# IQGAP1 IQ motif containing GTPase activating protein 1 in Bos taurus

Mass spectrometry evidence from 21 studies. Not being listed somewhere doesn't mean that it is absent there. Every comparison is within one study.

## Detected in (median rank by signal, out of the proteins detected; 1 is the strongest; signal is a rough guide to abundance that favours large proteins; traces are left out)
• rumen epithelium — #23 of 3000 (1 study)
• peripheral blood lymphocytes — #23 of 1900 (1 study)
• arcuate nucleus — #78 of 4300 (1 study)
• MDBK cells — #75 of 3100 (1 study)
• MDBK cells (Bos taurus with Caprine alphaherpesvirus 1) — #77 of 3100 (1 study)
• kidney — #110 of 5200 (1 study)
• submandibular gland — #140 of 3100 (1 study)
• endometrial epithelial cells — #110 of 1700 (1 study)
• granulosa cells — #180 of 4100 (1 study)
• anterior pituitary — #190 of 3800 (1 study)
• blastocyst — #200 of 2200 (2 studies, 79 to 320)
• 8-12 cell embryo — #180 of 1600 (1 study)
• embryo — #200 of 1700 (1 study)
• 4-6 cell embryo — #220 of 1600 (1 study)
• corpus luteum — #260 of 1700 (1 study)
• testis — #460 of 4400 (1 study)
• myoblasts — #500 of 4800 (1 study)
• sperm — #1000 of 2500 (1 study)
• cumulus cells — #1100 of 2100 (1 study)

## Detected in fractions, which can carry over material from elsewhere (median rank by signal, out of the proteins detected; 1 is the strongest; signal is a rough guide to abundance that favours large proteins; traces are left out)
• BL20 cells, extracellular vesicles (Bos taurus with Theileria annulata) — #14 of 810 (1 study)
• uterine fluid, extracellular vesicles — #190 of 1600 (2 studies, 140 to 230)
• ovarian medulla, decellularized extracellular matrix — #280 of 2200 (1 study)
• endometrium, decellularized extracellular matrix — #290 of 1900 (1 study)
• oviduct, decellularized extracellular matrix — #330 of 2500 (1 study)
• ovarian cortex, decellularized extracellular matrix — #320 of 1900 (1 study)